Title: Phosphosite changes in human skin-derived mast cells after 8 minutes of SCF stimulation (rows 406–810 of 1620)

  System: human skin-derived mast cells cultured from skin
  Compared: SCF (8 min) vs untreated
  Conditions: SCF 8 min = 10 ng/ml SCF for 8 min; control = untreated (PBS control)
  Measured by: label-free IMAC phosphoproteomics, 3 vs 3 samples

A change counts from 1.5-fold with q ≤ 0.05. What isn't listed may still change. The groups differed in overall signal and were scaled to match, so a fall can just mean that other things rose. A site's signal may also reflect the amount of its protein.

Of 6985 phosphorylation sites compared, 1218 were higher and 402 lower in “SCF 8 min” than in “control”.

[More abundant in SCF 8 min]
gene	site	accession	fold	same_direction_in
ZNF22	S49	P17026	6.4-fold	3/3
ARHGEF2	S960	Q92974	6.4-fold	3/3
PPFIBP2	S329	Q8ND30	6.3-fold	3/3
SETX	S1366	Q7Z333	6.3-fold	3/3
ARHGAP6	S939	O43182	6.3-fold	3/3
SLC30A6	S382	Q6NXT4	6.3-fold	3/3
CIC	S645	Q96RK0	6.2-fold	3/3
APBB1IP	S526	Q7Z5R6	6.2-fold	3/3
EPN1	S454	Q9Y6I3	6.2-fold	3/3
TP53BP1	S366	Q12888	6.2-fold	3/3
NR3C1	S134	P04150	6.1-fold	3/3
CIC	S1514	Q96RK0	6.1-fold	3/3
ZFR	S1054	Q96KR1	6.1-fold	3/3
PALLD	S766	Q8WX93	6-fold	2/2
TOP2B	S1550	Q02880	6-fold	3/3
PBXIP1	S43	Q96AQ6	6-fold	3/3
NHSL3	S971	Q9P206	6-fold	3/3
SRPK2	S497	P78362	6-fold	3/3
NHERF1	S280	O14745	6-fold	3/3
EPB41L1	S544	Q9H4G0	6-fold	3/3
PHKA2	S1044	P46019	5.9-fold	3/3
PATL1	S184	Q86TB9	5.9-fold	3/3
HDAC1	S406	Q13547	5.9-fold	2/2
AHNAK	S5448	Q09666	5.9-fold	3/3
ZC3HC1	S370	Q86WB0	5.8-fold	3/3
MADD	S818	Q8WXG6	5.8-fold	3/3
CCDC88B	S1475	A6NC98	5.8-fold	3/3
KANK2	S540	Q63ZY3	5.8-fold	3/3
LAX1	S115	Q8IWV1	5.8-fold	3/3
DDX42	S635	A0A0A0MSJ0	5.8-fold	3/3
MAP1A	S2018	P78559	5.7-fold	2/2
RAD23B	S160	P54727	5.7-fold	3/3
NEK1	S868	Q96PY6	5.7-fold	3/3
LAT2	S125	Q9GZY6	5.7-fold	3/3
ZYX	S344	Q15942	5.7-fold	3/3
SASH3	S38	O75995	5.6-fold	3/3
AHNAK	S3426	Q09666	5.6-fold	3/3
ARFIP1	S79	P53367	5.5-fold	2/2
TBC1D14	S91	Q9P2M4	5.5-fold	3/3
PLCB3	S537	Q01970	5.5-fold	3/3
ACBD3	S43	Q9H3P7	5.5-fold	3/3
PAK1	T212	Q13153	5.5-fold	3/3
PALM2AKAP2	S383	Q9Y2D5	5.4-fold	3/3
ZFYVE16	S946	Q7Z3T8	5.4-fold	3/3
REPS1	S143	Q96D71	5.4-fold	3/3
MAP1A	T504	P78559	5.4-fold	3/3
DBNL	S283	Q9UJU6	5.3-fold	3/3
STX7	S129	O15400	5.3-fold	3/3
PPP1R10	S313	Q96QC0	5.3-fold	3/3
MICAL3	S1310	Q7RTP6	5.3-fold	3/3
NFIA	S319	Q12857	5.3-fold	2/2
ARRDC1	S292	Q8N5I2	5.2-fold	3/3
MICAL1	S617	Q8TDZ2	5.2-fold	2/2
ZMYM4	S1181	Q5VZL5	5.2-fold	2/2
RAB37	S23	Q96AX2	5.2-fold	3/3
MAP3K3	S166	Q99759	5.2-fold	3/3
TAF3	T433	Q5VWG9	5.1-fold	2/2
MYO5A	S1652	Q9Y4I1	5.1-fold	3/3
ACIN1	S208	Q9UKV3	5.1-fold	3/3
NUP188	S1717	Q5SRE5	5.1-fold	3/3
CALM3	Y100	P0DP25	5.1-fold	3/3
UBE2O	S839	Q9C0C9	5.1-fold	3/3
SCRIB	S1500	A0A0G2JMS7	5.1-fold	3/3
WIPI2	S413	Q9Y4P8	5.1-fold	2/2
TMC8	S722	Q8IU68	5.1-fold	3/3
CHAMP1	S603	Q96JM3	5.1-fold	3/3
DLC1	S566	Q96QB1	5-fold	3/3
TNFRSF14	S240	Q92956	5-fold	3/3
RAP1GAP2	S544	Q684P5	5-fold	3/3
SRSF6	S265	Q13247	5-fold	3/3
CRACR2A	S473	Q9BSW2	5-fold	3/3
PRR12	S386	Q9ULL5	4.9-fold	3/3
DCK	S11	P27707	4.9-fold	3/3
TNS1	Y491	Q9HBL0	4.9-fold	3/3
EPN1	S435	Q9Y6I3	4.9-fold	3/3
AHNAK	S4850	Q09666	4.9-fold	3/3
M0R2P5	S5	M0R2P5	4.9-fold	3/3
RNF113A	S6	O15541	4.9-fold	3/3
ZZZ3	S113	Q8IYH5	4.8-fold	3/3
NDRG1	T366	Q92597	4.8-fold	3/3
ZFP36L1	S92	Q07352	4.8-fold	3/3
NELFE	S115	P18615	4.8-fold	3/3
CIC	S423	Q96RK0	4.8-fold	3/3
INTS10	S231	Q9NVR2	4.7-fold	3/3
NECAP2	S181	Q9NVZ3	4.7-fold	3/3
DOK1	S269	Q99704	4.7-fold	3/3
SRRM2	S2272	Q9UQ35	4.7-fold	3/3
ZNF318	S527	Q5VUA4	4.7-fold	3/3
SIGLEC8	S421	Q9NYZ4	4.7-fold	3/3
AKAP12	S371	Q02952	4.7-fold	3/3
CENPV	T101	Q7Z7K6	4.7-fold	3/3
RFX5	S347	P48382	4.7-fold	3/3
ZC3HC1	S344	Q86WB0	4.7-fold	2/2
PCIF1	S144	Q9H4Z3	4.6-fold	3/3
JUN/JUND	S73	P05412	4.6-fold	3/3
AFF4	T336	Q9UHB7	4.6-fold	3/3
POLR1F	S316	Q3B726	4.6-fold	3/3
RAPGEF2	S501	Q9Y4G8	4.6-fold	3/3
ARK2N	S66	Q96B23	4.6-fold	3/3
ARFGEF2	S277	Q9Y6D5	4.6-fold	3/3
AGAP1	S422	Q9UPQ3	4.5-fold	3/3
LIMD1	S384	Q9UGP4	4.5-fold	3/3
RAI1	S1311	A0A1W2PQJ7	4.5-fold	3/3
DENND4C	S973	Q5VZ89	4.5-fold	3/3
TRIM47	S588	Q96LD4	4.5-fold	3/3
SSBP3	T360	Q9BWW4	4.4-fold	3/3
EVL	S260	Q9UI08	4.4-fold	2/2
TNIK	S560	Q9UKE5	4.4-fold	3/3
ADD3	T12	Q9UEY8	4.4-fold	3/3
ATG2B	S255	Q96BY7	4.4-fold	3/3
NIBAN2	S692	Q96TA1	4.4-fold	3/3
DAP	S3	P51397	4.4-fold	3/3
FHOD1	S523	Q9Y613	4.4-fold	3/3
CHAMP1	S432	Q96JM3	4.4-fold	3/3
PRKCD	S304	Q05655	4.4-fold	3/3
RSRP1	Y284	Q9BUV0	4.3-fold	3/3
NUMB	S241	P49757	4.3-fold	2/2
EI24	S330	O14681	4.3-fold	3/3
SUGT1	T265	Q9Y2Z0	4.3-fold	3/3
MBD1	S518	Q9UIS9	4.2-fold	2/2
SPN	T341	P16150	4.2-fold	3/3
ADD1	T614	P35611	4.2-fold	3/3
BIN2	S397	A0A0A0MT10	4.2-fold	3/3
KIT	Y609	P10721	4.2-fold	3/3
RAPGEF2	S1316	Q9Y4G8	4.2-fold	3/3
ABL2	S936	P42684	4.2-fold	3/3
TCF12	S559	Q99081	4.2-fold	3/3
PNN	S66	Q9H307	4.2-fold	3/3
PPP1R12C	S509	Q9BZL4	4.1-fold	3/3
TBC1D5	S539	Q92609	4.1-fold	3/3
DTX3L	S202	Q8TDB6	4.1-fold	3/3
SYTL3	T157	Q4VX76	4.1-fold	3/3
TP53BP1	T1056	Q12888	4.1-fold	3/3
RHEX	Y141	Q6ZWK4	4.1-fold	3/3
NECAP2	T182	Q9NVZ3	4.1-fold	2/2

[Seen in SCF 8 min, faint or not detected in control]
symbol	residue	accession	replicates_detected
BRD3	S281	Q15059	3/3
ZMYND11	S403	Q15326	3/3
ARID4B	S666	Q4LE39	3/3
EP300	S12	Q09472	3/3
WASF2	S284	Q9Y6W5	3/3
CCNK	S324	O75909	3/3
CIC	S227	Q96RK0	3/3
ATP13A5	T715	Q4VNC0	3/3
CARMIL1	S1288	Q5VZK9	3/3
ARHGEF12	S190	Q9NZN5	3/3
EIF4EBP2	S65	Q13542	3/3
UTP14A	S437	Q9BVJ6	3/3
KDM2B	S445	Q8NHM5	3/3
STAT3	Y705	P40763	3/3
CBLL1	S290	Q75N03	3/3
NFATC2	S53	Q13469	3/3
CDK5RAP2	S1887	Q96SN8	3/3
AKAP13	T2391	Q12802	3/3
TNS1	S558	Q9HBL0	3/3
MARK2	S400	Q7KZI7	3/3
ZC3HC1	S407	Q86WB0	3/3
CIC	S1855	Q96RK0	3/3
CIC	S555	Q96RK0	3/3
NDRG1	S330	Q92597	3/3
MTDH	S494	Q86UE4	3/3
SMN2	S28	B4DP61	3/3
NAV1	S1000	Q8NEY1	3/3
WDR89	Y276 and/or Y282	Q96FK6	3/3
LYST	S2217	Q99698	3/3
COBLL1	S344	Q53SF7	3/3
RPS6KA3	S375	P51812	3/3
CRTC1	S424	Q6UUV9	3/3
BSDC1	S235	Q9NW68	3/3
TNS1	S1040	Q9HBL0	3/3
BIN2	S361	A0A0A0MT10	3/3
ITPKB	S43	P27987	3/3
GTF2I	T703	P78347	3/3
TERF2IP	S43	Q9NYB0	3/3
mkl1	S546	W0Z7M9	3/3
UBASH3B	S377	Q8TF42	3/3
ADAT1	S227	Q9BUB4	3/3
NUP50	S221	Q9UKX7	3/3
BOD1L1	S635	Q8NFC6	3/3
AKAP13	S1895	Q12802	3/3
IFITM2	S9	Q01629	3/3
HDAC10	S368	Q969S8	3/3
TAOK2	S777	Q9UL54	3/3
SOS1	S1134	Q07889	3/3
GIGYF1	S24	O75420	3/3
HOMEZ	S339	Q8IX15	3/3
DMD	S3552	P11532	3/3
RPS6KA5	S381	O75582	3/3
NUP133	S50	Q8WUM0	3/3
NIPBL	S255	Q6KC79	3/3
AGFG1	S362	P52594	3/3
TBC1D2	T186	Q9BYX2	3/3
SPATA20	S216	Q8TB22	3/3
RPTOR	S696	Q8N122	3/3
NCOR1	S509	O75376	3/3
ARHGEF40	S419	Q8TER5	3/3
MAP2K2/MAP2K1	S226	P36507	3/3
RICTOR	T1135	Q6R327	3/3
INPP5F	S907	Q9Y2H2	3/3
CD22	Y842	P20273	3/3
RRP1B	S735	Q14684	3/3
C3AR1	S475	Q16581	3/3
BLTP1	S3653	Q2LD37	3/3
AHNAK2	S5714	Q8IVF2	3/3
HMGN1	S8	P05114	3/3
NBEAL2	S1309	Q6ZNJ1	3/3
CEP43	S160	O95684	3/3
ABL1	T852	P00519	3/3
TBC1D4	S600	O60343	3/3
PIP4P1	S8	Q86T03	3/3
GAB2	S634	Q9UQC2	3/3
CAMK1	T177	Q14012	3/3
RAB14	S204	P61106	3/3
WNK1	S2372	Q9H4A3	3/3
SRSF2	S101	Q01130	3/3
SH3KBP1	S108	Q96B97	3/3
TPP2	S1039	P29144	3/3
RPS28	S23	P62857	3/3
STARD3NL	S18	O95772	3/3
EIF4EBP2	T70	Q13542	3/3
OSTM1	S325	Q86WC4	3/3
IRS2	S679	Q9Y4H2	3/3
PCM1	S1283	Q15154	3/3
ADAM17	S785	P78536	3/3
AHNAK	S5780	Q09666	3/3
AHNAK	T4430	Q09666	3/3
APOBR	S111	A0A4V7I447	3/3
OXR1	S161	Q8N573	3/3
SART3	S650	Q15020	3/3
NUP88	S50	Q99567	3/3
ANKRD11	S1385	Q6UB99	3/3
SCRIB	T1261	A0A0G2JMS7	3/3
CD300A	S260	Q9UGN4	3/3
SEMA4D	S857	Q92854	3/3
SPHK2	S484	Q9NRA0	3/3
TDRD3	S256	Q9H7E2	3/3
CDK11B	S72	P21127	3/3
TNS1	T1209	Q9HBL0	3/3
C9orf72	S9	Q96LT7	3/3
MAP4K1	S454	Q92918	3/3
SAMD14	S84	Q8IZD0	3/3
HIRIP3	S142 and/or S143	Q9BW71	3/3
KMT2D	S2726	O14686	3/3
NCOA3	S1033	Q9Y6Q9	3/3
ANKRD12	S1401	Q6UB98	3/3
ACIN1	S240	Q9UKV3	3/3
PTK2B	T842	Q14289	3/3
CBX4	S182	O00257	3/3
H3F3B	S29	K7EK07	3/3
PCF11	S645	O94913	3/3
RREB1	S175	Q92766	3/3
TANK	S257	Q92844	3/3
TESPA1	S340	A2RU30	3/3
TRPV2	T64	Q9Y5S1	3/3
SYTL2	S437	Q9HCH5	3/3
CRKL	Y105	P46109	3/3
SRRM2	S759 and/or S761 and/or S764	Q9UQ35	3/3
ARHGEF18	T1345	Q6ZSZ5	3/3
PELP1	T647	Q8IZL8	3/3
ANLN	S485	Q9NQW6	3/3
ZDHHC5	S585	Q9C0B5	3/3
GGA2	S177	Q9UJY4	3/3
GAB3	Y560	Q8WWW8	3/3
ITSN2	Y563	A0A087WVF7	3/3
GAB2	S159	Q9UQC2	3/3
MACF1	S1371	H3BPE1	3/3
CIC	T2317	Q96RK0	3/3
GCSAML	S106	Q5JQS6	3/3
ARHGAP30	S1086	Q7Z6I6	3/3
REPS1	S273	Q96D71	3/3
TPD52L2	S3	O43399	3/3

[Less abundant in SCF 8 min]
gene	site	protein_id	fold	same_direction_in
RASAL3	S859	Q86YV0	2.6-fold	3/3
TBC1D10B	S678	Q4KMP7	2.6-fold	3/3
STK10	S438	O94804	2.5-fold	3/3
EIF4G2	T508	P78344	2.5-fold	3/3
TANC1	S1503	Q9C0D5	2.5-fold	3/3
SLC35B2	S427	Q8TB61	2.5-fold	3/3
PRP4K	S437	Q13523	2.5-fold	3/3
ADAM17	S791	P78536	2.5-fold	2/2
LARP1	T526	Q6PKG0	2.5-fold	3/3
CTTNBP2	S280	Q8WZ74	2.5-fold	3/3
SRGAP2	S427	O75044	2.5-fold	2/2
SRSF1	S201	Q07955	2.5-fold	3/3
FAM120A	S1023	Q9NZB2	2.5-fold	2/2
SRRM2	S1923	Q9UQ35	2.5-fold	2/2
RASSF2	S145	P50749	2.5-fold	3/3
IFI16	S166 and/or S168	Q16666	2.5-fold	2/2
C10orf128	S61	Q5T290	2.5-fold	2/2
MYO9B	S1356	Q13459	2.5-fold	3/3
LIMK1	S310	P53667	2.5-fold	3/3
DSTN	S3	P60981	2.5-fold	3/3
ESYT2	S739	A0FGR8	2.5-fold	3/3
CDK11B	S234	P21127	2.5-fold	3/3
AGAP1	S521	Q9UPQ3	2.4-fold	3/3
CCDC88B	T1471	A6NC98	2.4-fold	3/3
ARHGEF12	T736	Q9NZN5	2.4-fold	3/3
EXOC7	S250	Q9UPT5	2.4-fold	2/2
ZNF316	S112	A6NFI3	2.4-fold	3/3
DOCK7	S900	Q96N67	2.4-fold	3/3
MINK1	S763	Q8N4C8	2.4-fold	3/3
SIPA1L3	S1364	O60292	2.4-fold	3/3
ZYX	S259	Q15942	2.4-fold	3/3
CRTC3	S4	Q6UUV7	2.4-fold	2/2
AHNAK	S216	Q09666	2.4-fold	3/3
NAB2	S171	Q15742	2.4-fold	3/3
ZDHHC5	S296 and/or S299	Q9C0B5	2.4-fold	3/3
CHD9	S2079	Q3L8U1	2.4-fold	3/3
POM121C/POM121	S358	A8CG34	2.4-fold	2/2
ATXN1L	T330	P0C7T5	2.4-fold	2/2
CCDC185	T422 and/or Y430	Q8N715	2.4-fold	3/3
COBLL1	S256	Q53SF7	2.4-fold	3/3
MPRIP	S993	Q6WCQ1	2.4-fold	3/3
SRRM1	S414	Q8IYB3	2.3-fold	3/3
SRSF6	S314	Q13247	2.3-fold	3/3
BIN2	S430	A0A0A0MT10	2.3-fold	3/3
DENND4A	S731	Q7Z401	2.3-fold	3/3
SYNJ1	T1220	O43426	2.3-fold	3/3
ARHGEF2	S177	Q92974	2.3-fold	3/3
DOCK11	S1237	Q5JSL3	2.3-fold	3/3
HYCC1	S433	Q9BYI3	2.3-fold	3/3
EPB41L1	S735	Q9H4G0	2.3-fold	2/2
AKAP13	S1929	Q12802	2.3-fold	3/3
SRSF7	S233	Q16629	2.3-fold	3/3
ARHGAP30	S384	Q7Z6I6	2.3-fold	3/3
SCARF1	S714	Q14162	2.3-fold	3/3
SRRM2	S435	Q9UQ35	2.3-fold	3/3
BAZ2A	S1770	Q9UIF9	2.3-fold	3/3
TFE3	S556	P19532	2.3-fold	3/3
SMARCC1	S310	Q92922	2.3-fold	3/3
EPB41L1	S546	Q9H4G0	2.3-fold	3/3
EIF4ENIF1	S670	Q9NRA8	2.2-fold	3/3
SNAP29	S78	O95721	2.2-fold	3/3
LCP2	S298	Q13094	2.2-fold	3/3
U2AF2	S79	P26368	2.2-fold	3/3
DGKQ	S22	P52824	2.2-fold	3/3
VASP	S305	P50552	2.2-fold	3/3
PI4KA	S1436	P42356	2.2-fold	3/3
TMCC2	S224	G5E963	2.2-fold	3/3
PDLIM5	S111	Q96HC4	2.2-fold	3/3
ZCCHC11	S49	E9PKY2	2.2-fold	3/3
APOBR	T563	A0A4V7I447	2.2-fold	3/3
EPB41L3	S460	Q9Y2J2	2.1-fold	2/2
TCOF1	S156	Q13428	2.1-fold	2/2
ZYX	S267	Q15942	2.1-fold	3/3
IQGAP1	S19	P46940	2.1-fold	3/3
DEAF1	S176	O75398	2.1-fold	3/3
SORBS1	T497	Q9BX66	2.1-fold	3/3
HDAC4/HDAC9/HDAC5	S266	P56524	2.1-fold	2/2
MAP7	S365	Q14244	2.1-fold	2/2
SIGLEC7	S406	Q9Y286	2.1-fold	3/3
TNIK	T581	Q9UKE5	2.1-fold	3/3
ARF4	S147	P18085	2.1-fold	3/3
BARGIN/SH3BP1	S552	Q6ZT62	2.1-fold	3/3
SRRM2	S1502	Q9UQ35	2.1-fold	3/3
PRAG1	S740	Q86YV5	2.1-fold	2/2
LARP4B	S601	Q92615	2.1-fold	3/3
AHNAK	S5318	Q09666	2.1-fold	3/3
RYBP	S123	Q8N488	2.1-fold	3/3
ADD3	S681	Q9UEY8	2.1-fold	3/3
RAPGEF1	S314	Q13905	2.1-fold	3/3
BABAM1	S44	Q9NWV8	2.1-fold	2/2
CCDC88A	S237	Q3V6T2	2.1-fold	3/3
DENND1C	S582	Q8IV53	2.1-fold	3/3
PAG1	Y417	Q9NWQ8	2.1-fold	3/3
ASAP1	S717	Q9ULH1	2.1-fold	3/3
MARK2	S569	Q7KZI7	2.1-fold	3/3
CASC3	S148	O15234	2.1-fold	3/3
KIF1B	S1057	O60333	2.1-fold	3/3
NDRG2	S338	Q9UN36	2.1-fold	3/3
DIP2C	S5	Q9Y2E4	2.1-fold	3/3
KSR1	T425	Q8IVT5	2.1-fold	2/2
RPL23A	S43	P62750	2.1-fold	3/3
PLEKHO2	S439	Q8TD55	2-fold	3/3
SLC9A1	S785	P19634	2-fold	3/3
UBTF	S484	P17480	2-fold	3/3
MPRIP	S292	Q6WCQ1	2-fold	2/2
GTF3C1	S1068	Q12789	2-fold	3/3
WDR44	T219	Q5JSH3	2-fold	3/3
STIM1	S618	Q13586	2-fold	3/3
ATXN2L	S335	Q8WWM7	2-fold	3/3
CASP3	S7	P42574	2-fold	3/3
PPM1H	S124	Q9ULR3	2-fold	3/3
OSTF1	S213	Q92882	2-fold	3/3
RANBP3	S333	Q9H6Z4	2-fold	3/3
CIC	S301	Q96RK0	2-fold	3/3
CCDC88A	S1717	Q3V6T2	2-fold	3/3
ARFGEF1	S1566	Q9Y6D6	2-fold	3/3
RAPGEF2	S1022	Q9Y4G8	2-fold	3/3
PRUNE1	S321	Q86TP1	2-fold	3/3
MON1A	S128	Q86VX9	2-fold	3/3
SRSF6	S316	Q13247	2-fold	3/3
PRDM2	S1618	Q13029	2-fold	2/2
CARHSP1	S41	Q9Y2V2	2-fold	3/3
COX4I1	S26	P13073	2-fold	3/3
PDS5B	S1383	Q9NTI5	2-fold	3/3
HMGN3	S93	Q15651	2-fold	2/2
EPB41L4A	S389	Q9HCS5	2-fold	3/3
NAA10	S205	P41227	2-fold	3/3
RNF123	S675	Q5XPI4	2-fold	3/3
GLCCI1	S79	Q86VQ1	1.9-fold	3/3
NFATC2	S856	Q13469	1.9-fold	3/3
GAPDH	S83	P04406	1.9-fold	3/3
CRTC3	S329	Q6UUV7	1.9-fold	3/3
FBXO42	S429	Q6P3S6	1.9-fold	3/3
BLOC1S4	T165	Q9NUP1	1.9-fold	3/3
ARHGAP6	S754	O43182	1.9-fold	3/3